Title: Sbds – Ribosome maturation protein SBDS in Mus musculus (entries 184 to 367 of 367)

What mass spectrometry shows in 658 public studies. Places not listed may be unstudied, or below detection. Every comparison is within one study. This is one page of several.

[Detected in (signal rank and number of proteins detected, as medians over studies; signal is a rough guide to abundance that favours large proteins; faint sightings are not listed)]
bone marrow neutrophils [rank 1500 of 4000 (3 studies, 1100 to 2600)]
preosteoclasts [rank 1700 of 5600 (1 study)]
small intestine [rank 1800 of 6000 (2 studies, 1200 to 2400)]
frontal cortex [rank 1700 of 5400 (2 studies, 1300 to 2100)]
intestine [rank 2000 of 7600 (3 studies, 1300 to 3200)]
soleus muscle [rank 1600 of 4900 (4 studies, 1200 to 2400)]
Paneth cells [rank 1600 of 4600 (1 study)]
colonic mucus [rank 920 of 1500 (1 study)]
oocytes [rank 1400 of 3600 (5 studies, 490 to 3700)]
kidney medullary cells [rank 1500 of 4200 (1 study)]
colon epithelial cells [rank 1800 of 5800 (4 studies, 960 to 2000)]
tendon [rank 1400 of 3600 (1 study)]
MutuDC cells [rank 1900 of 6400 (1 study)]
subcutaneous white adipose tissue [rank 1900 of 6100 (3 studies, 1600 to 2700)]
ear dermis [rank 1100 of 2000 (1 study)]
gastric epithelial cells [rank 1600 of 4400 (1 study)]
RAW264.7 cells (Mus musculus with Streptococcus suis) [rank 1300 of 2800 (1 study)]
muscle [rank 1500 of 3500 (2 studies, 1000 to 1900)]
lung tumor [rank 1700 of 5000 (2 studies, 1600 to 1900)]
Paneth cells (Mus musculus with Salmonella enterica) [rank 1700 of 4600 (1 study)]
activated CD4+ T cells [rank 1700 of 4600 (2 studies, 1500 to 1800)]
forearm bone [rank 2000 of 6400 (1 study)]
calvarial osteoblasts [rank 1700 of 4800 (1 study)]
muscle-tendon junction [rank 1500 of 3400 (1 study)]
cerebellum [rank 1900 of 5700 (8 studies, middle half 1600 to 2100)]
left ventricle [rank 1700 of 4900 (4 studies, 1100 to 2600)]
reprogrammed hepatocytes [rank 1500 of 3800 (1 study)]
Th2 cells [rank 2100 of 7200 (2 studies, 1800 to 2500)]
primary hepatocytes [rank 1800 of 4900 (2 studies, 1300 to 2300)]
right ventricle [rank 1800 of 4900 (3 studies, 1100 to 2800)]
tail tendon [rank 1200 of 2300 (1 study)]
J774A.1 cells [rank 2000 of 5900 (1 study)]
femur [rank 2000 of 6200 (1 study)]
jejunum [rank 1900 of 5400 (3 studies, 1200 to 2800)]
hippocampal neurons [rank 2200 of 7300 (2 studies, 1300 to 3100)]
bEnd.3 cells [rank 1900 of 5300 (2 studies, 1600 to 2200)]
Ba/F3 cells [rank 1800 of 4900 (3 studies, 1700 to 2200)]
ventral tegmental area [rank 1500 of 3200 (1 study)]
heart [rank 1800 of 4500 (20 studies, middle half 1300 to 2200)]
quadriceps muscle [rank 1700 of 4200 (2 studies, 1300 to 2100)]
brain endothelial cells [rank 1700 of 4300 (5 studies, 820 to 2200)]
full-grown oocytes [rank 1600 of 3800 (2 studies, 1600 to 1700)]
pelvis [rank 2100 of 6100 (1 study)]
cardiac endothelial cells [rank 1200 of 2100 (1 study)]
calvaria [rank 1800 of 4600 (1 study)]
cortical cultures [rank 1700 of 4200 (1 study)]
prostate [rank 1500 of 3100 (2 studies, 1400 to 1500)]
pre-B cells [rank 1500 of 3000 (2 studies, 1200 to 1700)]
KP-1 cells [rank 1600 of 3600 (1 study)]
splenic CD4+ T cells [rank 1100 of 1700 (1 study)]
embryonic cerebral cortex [rank 2100 of 6200 (2 studies, 2000 to 2300)]
MIN6 cells [rank 2000 of 5600 (2 studies, 1600 to 2400)]
saliva [rank 1400 of 2700 (1 study)]
pancreatic islets [rank 2100 of 5900 (5 studies, 1500 to 3500)]
prefrontal cortex [rank 2100 of 5600 (4 studies, 1700 to 2500)]
bone marrow-derived dendritic cells (Mus musculus with Murine coronavirus) [rank 1400 of 2600 (1 study)]
Hoxb8-FL cells [rank 1400 of 2600 (1 study)]
muscle satellite cells [rank 1500 of 2700 (1 study)]
brown adipose tissue [rank 2100 of 5300 (6 studies, 990 to 2700)]
back skin dermis [rank 1200 of 1900 (1 study)]
macrophages [rank 2100 of 5500 (2 studies, 1400 to 2800)]
cortical cultures (Mus musculus with Human alphaherpesvirus 1) [rank 1800 of 4100 (1 study)]
Hoxb8 progenitor cells [rank 2000 of 4800 (1 study)]
NCU10K cells [rank 1700 of 3600 (1 study)]
aorta [rank 1800 of 4000 (4 studies, 1200 to 2200)]
brain [rank 2200 of 5700 (34 studies, middle half 1600 to 2300)]
cerebral cortex [rank 2300 of 6300 (11 studies, middle half 2100 to 3300)]
fetal liver HSPCs [rank 1800 of 3800 (1 study)]
cortico-hippocampal neurons [rank 1800 of 3800 (1 study)]
brainstem [rank 2000 of 5000 (2 studies, 1800 to 2300)]
skeletal muscle [rank 1800 of 3700 (10 studies, middle half 1400 to 2200)]
retina [rank 2000 of 4500 (9 studies, middle half 1600 to 2200)]
cortical GFP-negative cells [rank 2000 of 4700 (1 study)]
gastrocnemius muscle [rank 1600 of 3000 (4 studies, 860 to 2400)]
hypothalamus [rank 2400 of 6200 (6 studies, 1700 to 2600)]
spinal cord [rank 1800 of 3400 (4 studies, 1400 to 2300)]
primary neurons [rank 2900 of 9200 (1 study)]
tibialis anterior muscle [rank 1500 of 2300 (2 studies, 1100 to 1900)]
primary myoblasts [rank 2200 of 5000 (2 studies, 1700 to 2700)]
forepaw [rank 1800 of 3500 (1 study)]
cancer-associated fibroblasts [rank 2300 of 5500 (1 study)]
hippocampal CA pyramidal cell layer [rank 1900 of 3800 (1 study)]
synovial fluid cells [rank 1800 of 3100 (1 study)]
nucleus accumbens [rank 2400 of 5400 (1 study)]
small intestine epithelium [rank 2100 of 4200 (2 studies, 1800 to 2400)]
hippocampus [rank 2300 of 4900 (29 studies, middle half 1700 to 2700)]
cortical thymic epithelial cells [rank 1800 of 2900 (1 study)]
osteoclasts [rank 2000 of 3400 (1 study)]
lineage-negative bone marrow cells [rank 2200 of 4000 (1 study)]
astrocytes [rank 2900 of 6800 (2 studies, 2300 to 3400)]
dentate gyrus granule cell layer [rank 2100 of 3700 (1 study)]
CGR8 cells [rank 2700 of 6000 (1 study)]
cortical neurons (Mus musculus with West Nile virus) [rank 2500 of 4800 (1 study)]
back skin [rank 2100 of 3600 (1 study)]
striatum [rank 2700 of 5700 (7 studies, 710 to 3100)]
Hoxb8-derived neutrophils [rank 2300 of 3900 (1 study)]
mast cells [rank 3000 of 6600 (1 study)]
corpus callosum [rank 2600 of 5100 (2 studies, 2200 to 3000)]
mini-oocytes [rank 2900 of 6000 (1 study)]
cortical neurons [rank 2800 of 5500 (5 studies, 1500 to 3500)]
circle of Willis [rank 2400 of 4000 (1 study)]
spermatocytes [rank 3300 of 7000 (1 study)]
colon epithelium (Mus musculus with Citrobacter rodentium) [rank 3500 of 6300 (1 study)]
mammary xenograft tumor (Homo sapiens with Mus musculus) [rank 5000 of 8300 (1 study)]

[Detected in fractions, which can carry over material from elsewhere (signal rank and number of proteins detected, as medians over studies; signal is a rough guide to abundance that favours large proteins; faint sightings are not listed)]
retina outer nuclear layer, outer nuclear layer [rank 120 of 3200 (1 study)]
blood plasma, extracellular vesicles [rank 85 of 1500 (1 study)]
retina photoreceptor segments, photoreceptor segments [rank 130 of 3000 (1 study)]
brain endothelial cells, extracellular vesicles [rank 410 of 4900 (1 study)]
brain microvessels, microvascular fragments [rank 570 of 9100 (1 study)]
brain, myelin [rank 210 of 1000 (1 study)]
heart, decellularized extracellular matrix [rank 360 of 2600 (1 study)]
stem cells, chromatin [rank 600 of 4300 (1 study)]
heart left ventricle, soluble fraction [rank 580 of 3800 (1 study)]
C2C12 cells, cytoplasm [rank 890 of 6900 (1 study)]
spleen, integral membranes [rank 540 of 2200 (1 study)]
embryonic stem cells, chromatin [rank 1100 of 7900 (1 study)]
J774 macrophages, light membranes [rank 700 of 3100 (1 study)]
bone marrow neutrophils, neutrophil extracellular traps (Mus musculus with SFTS virus) [rank 830 of 4200 (1 study)]
bone marrow, cytoplasm [rank 1200 of 7300 (1 study)]
embryonic stem cells, nuclear extract [rank 750 of 2700 (1 study)]
embryonic stem cells, cytosol [rank 840 of 3300 (1 study)]
embryonic stem cells, nucleus [rank 980 of 4200 (3 studies, 510 to 1500)]
liver, post-nuclear supernatant [rank 950 of 3800 (1 study)]
bone marrow neutrophils, neutrophil extracellular traps [rank 1100 of 4600 (1 study)]
embryonic fibroblasts, membranes [rank 1000 of 3700 (1 study)]
brain and spinal cord, myelin [rank 1300 of 4400 (1 study)]
brown adipose tissue, mitochondria [rank 1300 of 4300 (1 study)]
lung, nuclear extract [rank 1700 of 7400 (1 study)]
liver, nuclear extract [rank 1900 of 6500 (1 study)]
bone marrow, membranes [rank 2200 of 8500 (1 study)]

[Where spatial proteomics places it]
60s ribosomal subunit [E14TG2a cells]
60S ribosome [E14TG2a cells]

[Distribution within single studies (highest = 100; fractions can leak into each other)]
microglia 100, cultured microglia 48, BV-2 cells 33
spleen 100, liver 94, gonadal adipose tissue 94, large intestine 91, down to skeletal muscle 45
sciatic nerve 100, paw skin 55, dorsal root ganglion 36, dorsal spinal cord 26
fractions of neural stem cells: cytosol 100, whole 54, nucleus 24
fractions of 4T1 cells: large extracellular vesicles 100, small extracellular vesicles 95, blebbisomes 75, 2800 g pellet 69, down to motile vesicles 11

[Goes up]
trametinib plus nintedanib (3 days) vs untreated — secreted proteins in concentrated culture supernatant of mouse 9091 pancreatic cancer cells — 1.5× (n=3)
blastocyst vs full-grown oocyte — blastocysts from C57BL/6J female x PWK/PhJ male mice, cultured in vitro from 8-cell embryos vs full-grown oocytes of C57BL/6J female mice — 2.2× (n=2)
NAE1 knockout vs wild type — activated CD8+ T cells from mice — 2.4× (n=4)
Rbm20 P635L knock-in vs wild type — NP-40 soluble fraction of left ventricles of 14-17 week old mice — 1.3× (n=6)
Rbm20 R636Q knock-in vs wild type — NP-40 soluble fraction of left ventricles of 14-17 week old mice — 1.4× (n=6)
ethanol vs untreated, in wild-type cells — mouse kidney medullary (KM) cells — 1.7× (n=3)
450 mOsm/l medium vs 350 mOsm/l control, both at 37 °C — quiescent primary lung fibroblasts from mice, grown to confluence in culture — 1.4× (n=2)
Neisseria OMVs (50 µg/mL, 24 h) vs PBS — mouse macrophages in culture — 2.3× (n=3)
IgE and IL-33 vs untreated — cultured primary mouse mast cells — 2.1× (n=4)
IL-4 and IL-33 vs untreated — cultured primary mouse mast cells — 1.7× (n=4)
IgE, IL-4 and IL-33 vs untreated — cultured primary mouse mast cells — 1.8× (n=4)
day 21 vs day 7 of osteogenic differentiation — matrix vesicles isolated from extracellular matrix of MC3T3-E1 mouse osteoblast cultures — 1.4× (n=3)
postnatal day 15 vs day 10 — oocytes isolated from mouse ovaries — 2.2× (n=6)
24 h 2D culture of primary hepatocytes vs whole liver — primary hepatocytes isolated from liver of adult male C57BL/6NTac mice and 2D-cultured vs liver of adult male C57BL/6NTac mice — quantified only in Cultured 24 h (n=8)
early pachytene vs zygotene spermatocytes — sorted male germ cells from mouse testis — 1.8× (n=3)
high-fat diet vs control diet — subcutaneous white adipose tissue of adult male C57BL/6 mice — 1.9× (n=6)
high-fat diet in low responders vs control diet — subcutaneous white adipose tissue of adult male C57BL/6 mice — 1.7× (n=5)
high-fat diet in low responders vs control diet — visceral white adipose tissue of adult male C57BL/6 mice — 1.6× (n=6)

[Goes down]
methyl beta-cyclodextrin (6 h) vs vehicle — membrane fraction of bone marrow cells from INR leukemic mice cultured ex vivo — 1.5× (n=3)
wild-type C. rodentium-attached cells (6 dpi) vs uninfected — EpCAM+ colonic epithelial cells sorted from distal colon of C57BL/6 mice — 2.8× (n=3)
CRM12 C. rodentium-attached cells (6 dpi) vs uninfected — EpCAM+ colonic epithelial cells sorted from distal colon of C57BL/6 mice — 2.8× (n=3)
ZNG1 mutant vs wild type, both with Beng50 — cultured mouse cells with mutant ZNG1 vs cultured mouse cells with wild-type ZNG1 — 1.8× (n=4)
CYLD-deficient vs wild-type, day 3 of reprogramming — mouse embryonic fibroblasts and early iPSC colonies during reprogramming with Yamanaka factors — 1.9× (n=3)
CYLD-deficient vs wild-type, day 4 of reprogramming — mouse embryonic fibroblasts and early iPSC colonies during reprogramming with Yamanaka factors — 2.3× (n=3)
medium from Atg7 knockout adipocytes vs medium from wild type adipocytes, both on high-fat diet — medium conditioned for 24 h by gonadal white adipose tissue adipocytes from high-fat-diet-fed mice — 1.8× (n=4)
extracellular lipid IVa vs extracellular Kdo2-lipid A (1 ng/mL, 24 h) — immortalized bone-marrow-derived macrophages from mice — 1.9× (n=3)
wild-type Citrobacter rodentium infection vs uninfected — intestinal epithelial cells isolated from the colon of mice — 1.5× (n=2)
4F mini-oocytes (day 21) vs in vivo fully grown oocytes — oocyte-like cells (mini-oocytes) induced in culture from mouse embryonic stem cells vs fully grown oocytes collected from ovaries of mice — 2.9× (n=3)
8F mini-oocytes (day 21) vs in vivo fully grown oocytes — oocyte-like cells (mini-oocytes) induced in culture from mouse embryonic stem cells vs fully grown oocytes collected from ovaries of mice — 2× (n=3)

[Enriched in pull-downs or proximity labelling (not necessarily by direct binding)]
TH-Cre;Rosa26-TurboID biotinylated-protein pull-down vs wild-type without TurboID — streptavidin pull-downs from brainstem of adult mice — quantified only in TurboID mice (n=3)
doxycycline-induced V2 complementation vs no doxycycline — BiCAP GFP-trap pull-downs of FAM134B1-Venus fragment complexes from C2C12 myotubes — 2.1× (n=4)
FAM134B1/FAM134B2 complex pull-down vs uninduced control — BiCAP GFP-trap pull-downs of FAM134B1-Venus fragment complexes from C2C12 myotubes — 2.6× (n=4)
DPPA3-FLAG anti-FLAG pull-down vs control IgG — anti-FLAG pull-downs from formaldehyde-crosslinked doxycycline-inducible Dppa3-FLAG mouse embryonic stem cells — 2.2× (n=3)
Smarca5-FLAG pull-down vs untagged wild-type control pull-down — anti-FLAG pull-downs from nuclear lysates of mouse embryonic stem cells — 2.8× (n=3)

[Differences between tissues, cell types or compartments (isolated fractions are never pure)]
MoVes vs small EVs — extracellular vesicles from mouse 4T1 breast cancer cells — 6.6× lower (n=3)
MoVes vs large EVs — extracellular vesicles from mouse 4T1 breast cancer cells — 9.1× lower (n=3)
isolated brain endothelial cells vs full brain tissue — Mus musculus — 1.9× higher (n=4)
GFP-positive interneurons vs GFP-negative cells, both sham — Mus musculus — 3.7× lower (n=6)
kidney vs liver, ZT7 — Mus musculus nuclear extract — 1.6× lower (n=3)
liver vs brain — Mus musculus — 1.5× higher (n=2)
liver vs brain — Mus musculus — 1.6× higher (n=2)
mesangial cells vs endothelial cells — Mus musculus — 1.6× lower (n=5)
nucleus vs whole cell input — mouse neural stem cells — 2.3× lower (n=4)
nucleus vs cytosol — mouse neural stem cells — 4.3× lower (n=4)
podocytes vs endothelial cells — Mus musculus — 1.8× lower (n=5)
epithelial cell-enriched fraction vs whole jejunum tissue — Mus musculus — 1.8× lower (n=9)
exosomes vs parental cell lysate — Mus musculus T-cell blasts — 1.9× lower (n=3)